Protein abundance in whole Arabidopsis thaliana bes1-D mutant seedlings grown on half-strength MS medium (rows 1–272 of 4626)

BES1 is a transcription factor that is switched on by brassinosteroid steroid hormones. In the dominant bes1-D mutant the protein is stabilised, so brassinosteroid responses stay active. Six-day-old bes1-D seedlings were moved to fresh half-strength MS agar without added salt for two days, then harvested whole, roots and shoots together, for label-free data-independent acquisition mass spectrometry.

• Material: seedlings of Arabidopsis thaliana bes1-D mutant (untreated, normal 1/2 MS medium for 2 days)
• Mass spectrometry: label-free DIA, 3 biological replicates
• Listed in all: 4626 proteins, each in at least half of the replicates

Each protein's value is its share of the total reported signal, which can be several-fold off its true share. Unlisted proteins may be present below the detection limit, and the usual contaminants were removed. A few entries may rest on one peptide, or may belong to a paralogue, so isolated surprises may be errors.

| gene | name | share (%) | detected in |
| --- | --- | --- | --- |
| RBCS-3B | Ribulose bisphosphate carboxylase small subunit 3B, chloroplastic | 13 | 3/3 |
| rbcL | Ribulose bisphosphate carboxylase large chain | 7.3 | 3/3 |
| RBCS-1A | Ribulose bisphosphate carboxylase small subunit 1A, chloroplastic | 2.8 | 3/3 |
| atpA | ATP synthase subunit alpha, chloroplastic | 2 | 3/3 |
| atpB | ATP synthase subunit beta, chloroplastic | 1.9 | 3/3 |
| RCA | Ribulose bisphosphate carboxylase/oxygenase activase, chloroplastic | 1.5 | 3/3 |
| psbC | Photosystem II CP43 reaction center protein | 1.4 | 3/3 |
| psbB | Photosystem II CP47 reaction center protein | 1.2 | 3/3 |
| GAPA2 | Glyceraldehyde-3-phosphate dehydrogenase GAPA2, chloroplastic | 1.1 | 3/3 |
| AT1G15820.1 |  | 1.1 | 3/3 |
| PSBO2 | Oxygen-evolving enhancer protein 1-2, chloroplastic | 1.1 | 3/3 |
| At1g56190 | Phosphoglycerate kinase 2, chloroplastic | 1.1 | 3/3 |
| At1g07920 | Elongation factor 1-alpha | 1 | 3/3 |
| TKL-1 | Transketolase-1, chloroplastic | 0.89 | 3/3 |
| TUFA | Elongation factor Tu, chloroplastic | 0.88 | 3/3 |
| BCA1 | Beta carbonic anhydrase 1, chloroplastic | 0.86 | 3/3 |
| petA | Cytochrome f | 0.78 | 3/3 |
| LHCA3 | Photosystem I chlorophyll a/b-binding protein 3-1, chloroplastic | 0.73 | 3/3 |
| FBA2 | Fructose-bisphosphate aldolase 2, chloroplastic | 0.73 | 3/3 |
| psbD | Photosystem II D2 protein | 0.71 | 3/3 |
| PSAF | Photosystem I reaction center subunit III, chloroplastic | 0.7 | 3/3 |
| LHCB5 | Chlorophyll a-b binding protein CP26, chloroplastic | 0.7 | 3/3 |
| PBP1 | PYK10-binding protein 1 | 0.64 | 3/3 |
| At5g08670 | ATP synthase subunit beta-1, mitochondrial | 0.62 | 3/3 |
| MS1 | 5-methyltetrahydropteroyltriglutamate--homocysteine methyltransferase 1 | 0.62 | 3/3 |
| PGK1 | Phosphoglycerate kinase 1, chloroplastic | 0.61 | 3/3 |
| PSBQ1 | Oxygen-evolving enhancer protein 3-1, chloroplastic | 0.61 | 3/3 |
| RPL12C | Large ribosomal subunit protein bL12cx | 0.6 | 3/3 |
| HSP70-1 | Heat shock 70 kDa protein 1 | 0.58 | 3/3 |
| psaD1 | Photosystem I reaction center subunit II-1, chloroplastic | 0.54 | 3/3 |
| GLO1 | Glycolate oxidase 1 | 0.51 | 3/3 |
| GAPB | Glyceraldehyde-3-phosphate dehydrogenase GAPB, chloroplastic | 0.51 | 3/3 |
| psaB | Photosystem I P700 chlorophyll a apoprotein A2 | 0.48 | 3/3 |
| CPN60B1 | Chaperonin 60 subunit beta 1, chloroplastic | 0.47 | 3/3 |
| GAPC2 | Glyceraldehyde-3-phosphate dehydrogenase GAPC2, cytosolic | 0.46 | 3/3 |
| ENO2 | Bifunctional enolase 2/transcriptional activator | 0.44 | 3/3 |
| GAPA1 | Glyceraldehyde-3-phosphate dehydrogenase GAPA1, chloroplastic | 0.43 | 3/3 |
| psbA | Photosystem II protein D1 | 0.43 | 3/3 |
| FBA1 | Fructose-bisphosphate aldolase 1, chloroplastic | 0.43 | 3/3 |
| At3g55800 | Sedoheptulose-1,7-bisphosphatase, chloroplastic | 0.41 | 3/3 |
| CAT3 | Catalase-3 | 0.41 | 3/3 |
| RBCS-1B | Ribulose bisphosphate carboxylase small subunit 1B, chloroplastic | 0.4 | 3/3 |
| GLN2 | Glutamine synthetase, chloroplastic/mitochondrial | 0.39 | 3/3 |
| CTIMC | Triosephosphate isomerase, cytosolic | 0.38 | 3/3 |
| RBG7 | Glycine-rich RNA-binding protein 7 | 0.34 | 3/3 |
| LHCB4.2 | Chlorophyll a-b binding protein CP29.2, chloroplastic | 0.33 | 3/3 |
| At2g07698 | ATP synthase subunit alpha, mitochondrial | 0.3 | 3/3 |
| At1g32060 | Phosphoribulokinase, chloroplastic | 0.29 | 3/3 |
| CPN60A1 | Chaperonin 60 subunit alpha 1, chloroplastic | 0.29 | 3/3 |
| SAHH1 | Adenosylhomocysteinase 1 | 0.28 | 3/3 |
| LOS1 | Elongation factor 2 | 0.28 | 3/3 |
| CAT2 | Catalase-2 | 0.28 | 3/3 |
| DRT112 | Plastocyanin major isoform, chloroplastic | 0.28 | 3/3 |
| At5g06290 | 2-Cys peroxiredoxin BAS1-like, chloroplastic | 0.27 | 3/3 |
| LHCB2.2 | Chlorophyll a-b binding protein 2.2, chloroplastic | 0.27 | 3/3 |
| CLPC2 | Chaperone protein ClpC2, chloroplastic | 0.27 | 3/3 |
| petC | Cytochrome b6-f complex iron-sulfur subunit, chloroplastic | 0.26 | 3/3 |
| GGAT1 | Glutamate--glyoxylate aminotransferase 1 | 0.26 | 3/3 |
| METK4 | S-adenosylmethionine synthase 4 | 0.26 | 3/3 |
| PSBO1 | Oxygen-evolving enhancer protein 1-1, chloroplastic | 0.26 | 3/3 |
| At4g32260 | ATPase b'-subunit | 0.25 | 3/3 |
| GLL23 | Inactive GDSL esterase/lipase-like protein 23 | 0.25 | 3/3 |
| RPS3AB | Small ribosomal subunit protein eS1y | 0.24 | 3/3 |
| At1g53240 | Malate dehydrogenase 1, mitochondrial | 0.24 | 3/3 |
| BGLU21 | Beta-glucosidase 21 | 0.24 | 3/3 |
| PSBQ2 | Oxygen-evolving enhancer protein 3-2, chloroplastic | 0.24 | 3/3 |
| ACT11 | Actin-11 | 0.24 | 3/3 |
| GER3 | Germin-like protein subfamily 3 member 3 | 0.24 | 3/3 |
| LFNR1 | Ferredoxin--NADP reductase, leaf isozyme 1, chloroplastic | 0.22 | 3/3 |
| PSAE1 | Photosystem I reaction center subunit IV A, chloroplastic | 0.22 | 3/3 |
| MLP423 | MLP-like protein 423 | 0.21 | 3/3 |
| ACT8 | Actin-8 | 0.21 | 3/3 |
| CPN20 | 20 kDa chaperonin, chloroplastic | 0.21 | 3/3 |
| PSBP1 | Oxygen-evolving enhancer protein 2-1, chloroplastic | 0.21 | 3/3 |
| HSP70-6 | Heat shock 70 kDa protein 6, chloroplastic | 0.2 | 3/3 |
| CYP20-3 | Peptidyl-prolyl cis-trans isomerase CYP20-3, chloroplastic | 0.2 | 3/3 |
| GRF4 | 14-3-3-like protein GF14 phi | 0.2 | 3/3 |
| ACP4 | Acyl carrier protein 4, chloroplastic | 0.2 | 3/3 |
| LFNR2 | Ferredoxin--NADP reductase, leaf isozyme 2, chloroplastic | 0.2 | 3/3 |
| BCA2 | Beta carbonic anhydrase 2, chloroplastic | 0.2 | 3/3 |
| AAC1 | ADP,ATP carrier protein 1, mitochondrial | 0.2 | 3/3 |
| FBA8 | Fructose-bisphosphate aldolase 8, cytosolic | 0.2 | 3/3 |
| psaA | Photosystem I P700 chlorophyll a apoprotein A1 | 0.19 | 3/3 |
| SHM2 | Serine hydroxymethyltransferase 2, mitochondrial | 0.19 | 3/3 |
| ATPC1 | ATP synthase gamma chain 1, chloroplastic | 0.18 | 3/3 |
| CP29B | RNA-binding protein CP29B, chloroplastic | 0.18 | 3/3 |
| NDK1 | Nucleoside diphosphate kinase 1 | 0.18 | 3/3 |
| SHM1 | Serine hydroxymethyltransferase 1, mitochondrial | 0.18 | 3/3 |
| APX1 | L-ascorbate peroxidase 1, cytosolic | 0.18 | 3/3 |
| RPS27AB | Ubiquitin-ribosomal protein eS31y fusion protein | 0.18 | 3/3 |
| VHA-A | V-type proton ATPase catalytic subunit A | 0.17 | 3/3 |
| GSTU19 | Glutathione S-transferase U19 | 0.17 | 3/3 |
| RPSaA | Small ribosomal subunit protein uS2z | 0.17 | 3/3 |
| atpF | ATP synthase subunit b, chloroplastic | 0.17 | 3/3 |
| FBA6 | Fructose-bisphosphate aldolase 6, cytosolic | 0.17 | 3/3 |
| PRXIIE | Peroxiredoxin-2E, chloroplastic | 0.17 | 3/3 |
| TUBA6 | Tubulin alpha-6 chain | 0.16 | 3/3 |
| At3g15360 | Thioredoxin M4, chloroplastic | 0.16 | 3/3 |
| RPP0B | Large ribosomal subunit protein uL10y | 0.15 | 3/3 |
| CSP41B | Chloroplast stem-loop binding protein of 41 kDa b, chloroplastic | 0.15 | 3/3 |
| GSTU20 | Glutathione S-transferase U20 | 0.15 | 3/3 |
| GSA2 | Glutamate-1-semialdehyde 2,1-aminomutase 2, chloroplastic | 0.15 | 3/3 |
| HEMC | Porphobilinogen deaminase, chloroplastic | 0.14 | 3/3 |
| PLAT2 | PLAT domain-containing protein 2 | 0.14 | 3/3 |
| GDCST | Aminomethyltransferase, mitochondrial | 0.14 | 3/3 |
| MLP328 | MLP-like protein 328 | 0.14 | 3/3 |
| ATPD | ATP synthase subunit delta, chloroplastic | 0.13 | 3/3 |
| RPI3 | Probable ribose-5-phosphate isomerase 3, chloroplastic | 0.13 | 3/3 |
| AT5G36700.1 |  | 0.13 | 3/3 |
| PSAK | Photosystem I reaction center subunit psaK, chloroplastic | 0.13 | 3/3 |
| GLU1 | Ferredoxin-dependent glutamate synthase 1, chloroplastic/mitochondrial | 0.13 | 3/3 |
| GDH1 | Glycine cleavage system H protein 1, mitochondrial | 0.13 | 3/3 |
| RBG8 | Glycine-rich RNA-binding protein 8 | 0.13 | 3/3 |
| RPS14A | Small ribosomal subunit protein uS11z | 0.13 | 3/3 |
| GLDP1 | Glycine dehydrogenase (decarboxylating) 1, mitochondrial | 0.13 | 3/3 |
| EIF4A1 | Eukaryotic initiation factor 4A-1 | 0.13 | 3/3 |
| BIP2 | Heat shock 70 kDa protein BIP2 | 0.12 | 3/3 |
| LTP1 | Non-specific lipid-transfer protein 1 | 0.12 | 3/3 |
| RPS1 | Small ribosomal subunit protein bS1c | 0.12 | 3/3 |
| LHCB3 | Chlorophyll a-b binding protein 3, chloroplastic | 0.12 | 3/3 |
| RPE | Ribulose-5-phosphate-3-epimerase, chloroplastic | 0.12 | 3/3 |
| TIM | Triosephosphate isomerase, chloroplastic | 0.12 | 3/3 |
| PGK3 | Phosphoglycerate kinase 3, cytosolic | 0.12 | 3/3 |
| TCTP1 | Translationally-controlled tumor protein 1 | 0.12 | 3/3 |
| HPR | Glycerate dehydrogenase HPR, peroxisomal | 0.12 | 3/3 |
| RIDA | Reactive Intermediate Deaminase A, chloroplastic | 0.12 | 3/3 |
| PSAH2 | Photosystem I reaction center subunit VI-2, chloroplastic | 0.12 | 3/3 |
| ADK1 | Adenosine kinase 1 | 0.12 | 3/3 |
| PTAC16 | Protein PLASTID TRANSCRIPTIONALLY ACTIVE 16, chloroplastic | 0.11 | 3/3 |
| RPL22B | Large ribosomal subunit protein eL22z | 0.11 | 3/3 |
| psbF | Cytochrome b559 subunit beta | 0.11 | 3/3 |
| TGG1 | Myrosinase 1 | 0.11 | 3/3 |
| RPL3A | Large ribosomal subunit protein uL3c | 0.11 | 3/3 |
| ELF5A-2 | Eukaryotic translation initiation factor 5A-2 | 0.11 | 3/3 |
| GLX1 | Lactoylglutathione lyase GLX1 | 0.11 | 3/3 |
| CHLP | Geranylgeranyl diphosphate reductase, chloroplastic | 0.11 | 3/3 |
| JAL34 | Jacalin-related lectin 34 | 0.11 | 3/3 |
| At3g58610 | Ketol-acid reductoisomerase, chloroplastic | 0.11 | 3/3 |
| RPL12A | Large ribosomal subunit protein uL11z | 0.1 | 3/3 |
| psaC | Photosystem I iron-sulfur center | 0.1 | 3/3 |
| HSP90-4 | Heat shock protein 90-4 | 0.1 | 3/3 |
| At2g37660 | Uncharacterized protein At2g37660, chloroplastic | 0.1 | 3/3 |
| PDH2 | Pyruvate dehydrogenase E1 component subunit beta-1, mitochondrial | 0.1 | 3/3 |
| GSTF8 | Glutathione S-transferase F8, chloroplastic | 0.1 | 3/3 |
| GSTF10 | Glutathione S-transferase F10 | 0.099 | 3/3 |
| VDAC3 | Mitochondrial outer membrane protein porin 3 | 0.099 | 3/3 |
| MTHFR1 | Methylenetetrahydrofolate reductase (NADH) 1 | 0.098 | 3/3 |
| UGP1 | UTP--glucose-1-phosphate uridylyltransferase 1 | 0.098 | 3/3 |
| VHA-B2 | V-type proton ATPase subunit B2 | 0.097 | 3/3 |
| PSAN | Photosystem I reaction center subunit N, chloroplastic | 0.095 | 3/3 |
| HTR2 | Histone H3.1 | 0.095 | 3/3 |
| MDAR5 | Monodehydroascorbate reductase, chloroplastic/mitochondrial | 0.095 | 3/3 |
| PSBS | Photosystem II 22 kDa protein, chloroplastic | 0.094 | 3/3 |
| PAP6 | Plastid-lipid-associated protein 6, chloroplastic | 0.093 | 3/3 |
| RPL4 | Large ribosomal subunit protein uL4c | 0.092 | 3/3 |
| MDH1 | Malate dehydrogenase 1, cytoplasmic | 0.091 | 3/3 |
| VHA-B3 | V-type proton ATPase subunit B3 | 0.09 | 3/3 |
| DHAR1 | Glutathione S-transferase DHAR1, mitochondrial | 0.09 | 3/3 |
| RPS4A | Small ribosomal subunit protein eS4z | 0.088 | 3/3 |
| ACO1 | Aconitate hydratase 1 | 0.087 | 3/3 |
| NAI2 | TSA1-like protein | 0.087 | 3/3 |
| RPL7B | Large ribosomal subunit protein uL30y | 0.086 | 3/3 |
| P23-1 | Co-chaperone protein p23-1 | 0.086 | 3/3 |
| METK3 | S-adenosylmethionine synthase 3 | 0.085 | 3/3 |
| At1g13930 | Nodulin-related protein 2 | 0.084 | 3/3 |
| LHCB4.1 | Chlorophyll a-b binding protein CP29.1, chloroplastic | 0.084 | 3/3 |
| RPL13AB | Large ribosomal subunit protein uL13y | 0.084 | 3/3 |
| FTSH1 | ATP-dependent zinc metalloprotease FTSH 1, chloroplastic | 0.084 | 3/3 |
| HCF136 | Photosystem II stability/assembly factor HCF136, chloroplastic | 0.083 | 3/3 |
| TUBB7 | Tubulin beta-7 chain | 0.083 | 3/3 |
| AT2G34430.1 |  | 0.083 | 3/3 |
| petB | Cytochrome b6 | 0.081 | 3/3 |
| GLDP2 | Glycine dehydrogenase (decarboxylating) 2, mitochondrial | 0.081 | 3/3 |
| RPS6B | Small ribosomal subunit protein eS6y | 0.079 | 3/3 |
| AAC2 | ADP,ATP carrier protein 2, mitochondrial | 0.079 | 3/3 |
| PCAP1 | Plasma membrane-associated cation-binding protein 1 | 0.078 | 3/3 |
| PPA6 | Soluble inorganic pyrophosphatase 6, chloroplastic | 0.078 | 3/3 |
| CP29A | 29 kDa ribonucleoprotein, chloroplastic | 0.078 | 3/3 |
| PDX11 | Pyridoxal 5'-phosphate synthase subunit PDX1.1 | 0.076 | 3/3 |
| ESM1 | GDSL esterase/lipase ESM1 | 0.075 | 3/3 |
| At5g19510 | Elongation factor 1-beta 2 | 0.073 | 3/3 |
| GLO2 | Glycolate oxidase 2 | 0.073 | 3/3 |
| At3g47520 | Malate dehydrogenase, chloroplastic | 0.073 | 3/3 |
| CICDH | Cytosolic isocitrate dehydrogenase [NADP] | 0.073 | 3/3 |
| CPEFG | Elongation factor G, chloroplastic | 0.072 | 3/3 |
| SHM4 | Serine hydroxymethyltransferase 4 | 0.071 | 3/3 |
| HSP70-7 | Heat shock 70 kDa protein 7, chloroplastic | 0.071 | 3/3 |
| CPN10-2 | 10 kDa chaperonin 2, chloroplastic | 0.07 | 3/3 |
| STR4 | Rhodanese-like domain-containing protein 4, chloroplastic | 0.07 | 3/3 |
| CFBP1 | Fructose-1,6-bisphosphatase 1, chloroplastic | 0.07 | 3/3 |
| VTE3 | 2-methyl-6-phytyl-1,4-hydroquinone methyltransferase, chloroplastic | 0.069 | 3/3 |
| GSTF9 | Glutathione S-transferase F9 | 0.069 | 3/3 |
| At3g54400 | Peptidase A1 domain-containing protein | 0.069 | 3/3 |
| NIR1 | Ferredoxin--nitrite reductase, chloroplastic | 0.069 | 3/3 |
| RPS9B | Small ribosomal subunit protein uS4z | 0.068 | 3/3 |
| RGP1 | UDP-arabinopyranose mutase 1 | 0.068 | 3/3 |
| CLPC1 | Chaperone protein ClpC1, chloroplastic | 0.068 | 3/3 |
| RAN1 | GTP-binding nuclear protein Ran-1 | 0.068 | 3/3 |
| RPS26A | Small ribosomal subunit protein eS26y | 0.068 | 3/3 |
| RD21A | Cysteine proteinase RD21A | 0.068 | 3/3 |
| HSP90-5 | Heat shock protein 90-5, chloroplastic | 0.067 | 3/3 |
| RPL10 | Large ribosomal subunit protein uL10c | 0.067 | 3/3 |
| RPL22C | Large ribosomal subunit protein eL22y | 0.066 | 3/3 |
| GRF2 | 14-3-3-like protein GF14 omega | 0.066 | 3/3 |
| RPL23A | Large ribosomal subunit protein uL14x/uL14z/uL14y | 0.065 | 3/3 |
| At1g57720 | Probable elongation factor 1-gamma 2 | 0.065 | 3/3 |
| RPS18A | Small ribosomal subunit protein uS13z/uS13y/uS13x | 0.065 | 3/3 |
| LHCA4 | Chlorophyll a-b binding protein 4, chloroplastic | 0.065 | 3/3 |
| APT3 | Adenine phosphoribosyltransferase 3 | 0.064 | 3/3 |
| PORC | Protochlorophyllide reductase C, chloroplastic | 0.064 | 3/3 |
| ESP | N-(sulfonatooxy)alkenimidothioic acid sulfate-lyase (epithionitrile-forming) | 0.064 | 2/3 |
| At4g03505 | Uncharacterized protein | 0.064 | 3/3 |
| At1g07660 | Histone H4 | 0.064 | 3/3 |
| BGLU23 | Beta-glucosidase 23 | 0.063 | 3/3 |
| CPX1 | Coproporphyrinogen-III oxidase 1, chloroplastic | 0.063 | 3/3 |
| RPP2A | Large ribosomal subunit protein P2z | 0.063 | 3/3 |
| At3g19920 | BTB/POZ domain protein | 0.062 | 3/3 |
| psbE | Cytochrome b559 subunit alpha | 0.062 | 3/3 |
| PMDH2 | Malate dehydrogenase 2, peroxisomal | 0.061 | 3/3 |
| RPS8A | Small ribosomal subunit protein eS8z | 0.061 | 3/3 |
| AT5G62690.1 |  | 0.061 | 3/3 |
| rps19 | Small ribosomal subunit protein uS19c | 0.061 | 3/3 |
| RPS15AA | Small ribosomal subunit protein uS8z/uS8w | 0.06 | 3/3 |
| At1g71500 | Uncharacterized protein At1g71500 | 0.06 | 3/3 |
| RPL1 | Large ribosomal subunit protein uL1c | 0.059 | 3/3 |
| CHLI1 | Magnesium-chelatase subunit ChlI-1, chloroplastic | 0.059 | 3/3 |
| HOL1 | Thiocyanate methyltransferase 1 | 0.059 | 3/3 |
| PRF1 | Profilin-1 | 0.059 | 3/3 |
| AT5G44020.1 |  | 0.059 | 3/3 |
| GSA1 | Glutamate-1-semialdehyde 2,1-aminomutase 1, chloroplastic | 0.059 | 3/3 |
| MOD1 | Enoyl-[acyl-carrier-protein] reductase [NADH], chloroplastic | 0.058 | 3/3 |
| RPL11A | Large ribosomal subunit protein uL5z | 0.058 | 3/3 |
| RPL5 | Large ribosomal subunit protein uL5c | 0.058 | 3/3 |
| OASA1 | Cysteine synthase 1 | 0.057 | 3/3 |
| BFRUCT3 | Acid beta-fructofuranosidase 3, vacuolar | 0.057 | 3/3 |
| CHLM | Magnesium protoporphyrin IX methyltransferase, chloroplastic | 0.057 | 3/3 |
| GDH3 | Glycine cleavage system H protein 3, mitochondrial | 0.057 | 3/3 |
| RPL23AA | Large ribosomal subunit protein uL23z | 0.056 | 3/3 |
| TL29 | Thylakoid lumenal 29 kDa protein, chloroplastic | 0.056 | 3/3 |
| CP31A | 31 kDa ribonucleoprotein, chloroplastic | 0.055 | 3/3 |
| PER32 | Peroxidase 32 | 0.055 | 3/3 |
| CYP18-4 | Peptidyl-prolyl cis-trans isomerase CYP18-4 | 0.055 | 3/3 |
| At1g14810 | Semialdehyde dehydrogenase family protein | 0.055 | 3/3 |
| PDIL1-1 | Protein disulfide isomerase-like 1-1 | 0.055 | 3/3 |
| PGM2 | Probable 2,3-bisphosphoglycerate-independent phosphoglycerate mutase 2 | 0.055 | 3/3 |
| NSP1 | Thiohydroximate-O-sulfate sulfur/sulfate-lyase (nitrile-forming) NSP1 | 0.054 | 3/3 |
| At5g13450 | ATP synthase subunit O, mitochondrial | 0.054 | 3/3 |
| RPL9B | Large ribosomal subunit protein uL6z/uL6y | 0.054 | 3/3 |
| ASP5 | Aspartate aminotransferase, chloroplastic | 0.054 | 3/3 |
| At2g14860 | 22 kDa peroxisomal membrane protein | 0.053 | 3/3 |
| PDX13 | Pyridoxal 5'-phosphate synthase subunit PDX1.3 | 0.053 | 3/3 |
| LOX2 | Lipoxygenase 2, chloroplastic | 0.053 | 3/3 |
| PORB | Protochlorophyllide reductase B, chloroplastic | 0.053 | 3/3 |
| AOR | NADPH-dependent alkenal/one oxidoreductase, chloroplastic | 0.053 | 3/3 |
| At2g33210 | Chaperonin CPN60-like 1, mitochondrial | 0.052 | 3/3 |
| AAE3 | Oxalate--CoA ligase | 0.052 | 3/3 |
| BAS1 | 2-Cys peroxiredoxin BAS1, chloroplastic | 0.052 | 3/3 |
| GRF1 | 14-3-3-like protein GF14 chi | 0.052 | 3/3 |
| HSP70-3 | Heat shock 70 kDa protein 3 | 0.052 | 3/3 |
| At5g58330 | Malate dehydrogenase [NADP], chloroplastic | 0.051 | 3/3 |
| ACR11 | ACT domain-containing protein ACR11 | 0.051 | 3/3 |
| RPL18C | Large ribosomal subunit protein eL18x | 0.051 | 3/3 |
| PGMP | Phosphoglucomutase, chloroplastic | 0.05 | 3/3 |
| PREP2 | Presequence protease 2, chloroplastic/mitochondrial | 0.05 | 3/3 |
| GLYK | D-glycerate 3-kinase, chloroplastic | 0.05 | 3/3 |
| CDC48A | Cell division control protein 48 homolog A | 0.05 | 3/3 |
| RPS9 | Small ribosomal subunit protein uS9c | 0.05 | 3/3 |
| APS1 | Glucose-1-phosphate adenylyltransferase small subunit, chloroplastic | 0.049 | 3/3 |
| AGT1 | Serine--glyoxylate aminotransferase | 0.049 | 3/3 |
| CURT1A | Protein CURVATURE THYLAKOID 1A, chloroplastic | 0.049 | 3/3 |
| ICDH | Peroxisomal isocitrate dehydrogenase [NADP] | 0.048 | 3/3 |
| RPS13A | Small ribosomal subunit protein uS15z | 0.048 | 3/3 |

The Rubisco small subunit RBCS-3B and the large subunit rbcL head the list. They are followed by chloroplast ATP synthase, photosystem proteins and Calvin-cycle enzymes, as expected for green seedlings. Cytosolic housekeeping proteins such as elongation factor 1-alpha and elongation factor 2 are also near the top.